**Saccharomyces cerevisiae PTC5, [Pyruvate dehydrogenase [acetyl-transferring]]-phosphatase 1, mitochondrial**

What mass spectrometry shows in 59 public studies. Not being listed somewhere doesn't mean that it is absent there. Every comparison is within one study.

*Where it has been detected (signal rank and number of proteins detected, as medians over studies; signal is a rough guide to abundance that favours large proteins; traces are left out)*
• cultured cells; #1700 of 3600 (49 studies, middle half 1400 to 2000)
• meiotic cells; #1700 of 2600 (1 study)
• colonies; #1700 of 2500 (1 study)

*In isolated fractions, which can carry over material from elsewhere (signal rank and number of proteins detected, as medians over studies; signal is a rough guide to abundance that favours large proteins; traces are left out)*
• cultured cells, mitochondria; #310 of 2100 (4 studies, 210 to 700)
• cultured cells, nucleus; #810 of 3400 (1 study)
• cultured cells, 3,000 g pellet; #900 of 3900 (1 study)
• cultured cells, 1,000 g pellet; #950 of 3900 (1 study)

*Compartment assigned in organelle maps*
• mitochondrion; yeast cells

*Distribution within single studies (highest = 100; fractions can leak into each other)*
• fractions of cultured cells: crude membranes 100, whole 91, ER membranes, Rtn1 immunoisolation 86, carbonate-washed membranes 56
• fractions of cultured cells: 3,000 g pellet 100, 1,000 g pellet 92, 6,000 g pellet 23, 12,000 g pellet 5, down to cytosol 1

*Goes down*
• ups1Δ vs wild type, in Saccharomyces cerevisiae cells grown in synthetic complete glucose medium: 1.7× (n=4)
• 42 °C for 60 min vs 25 °C, Hsf1-depleted Msn2/4-deleted cells, in Saccharomyces cerevisiae cells: 4.7× (n=3)
• 37 °C vs 23 °C in wild type, in mitochondria isolated from Saccharomyces cerevisiae YPH499 cells: 2.1× (n=4)

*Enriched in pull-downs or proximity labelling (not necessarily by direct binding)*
• DestniID-Odc1 proximity labeling vs empty-vector control, in streptavidin pull-downs of desthiobiotin-labeled proteins from Saccharomyces cerevisiae cells: 2.6× (n=3)
• intermembrane space APEX vs no APEX, wild type, in streptavidin pull-downs of biotinylated proteins from isolated mitochondria of Saccharomyces cerevisiae: 18× (n=4)

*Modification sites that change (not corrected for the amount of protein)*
• S485 phosphorylation (Q12511): rapamycin for 1 h vs untreated, in npr1 deletion cells, in Saccharomyces cerevisiae cells grown in synthetic dextrose complete medium: 3.2× lower (n=3)